Title: V5H3E8 – Putative granulin in Ixodes ricinus

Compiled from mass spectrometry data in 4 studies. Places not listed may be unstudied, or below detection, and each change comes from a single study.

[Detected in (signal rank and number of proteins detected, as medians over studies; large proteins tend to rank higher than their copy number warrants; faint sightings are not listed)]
- midgut | no. 22 of 310 (2 studies, 19 to 25)
- eggs | no. 130 of 210 (1 study)

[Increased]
- 3 days of feeding vs unfed — midgut of adult female Ixodes ricinus ticks — quantified only in 3 days fed (n=3)
- 6 days after detachment vs unfed — midgut of adult female Ixodes ricinus ticks — quantified only in 6 days after detach (n=3)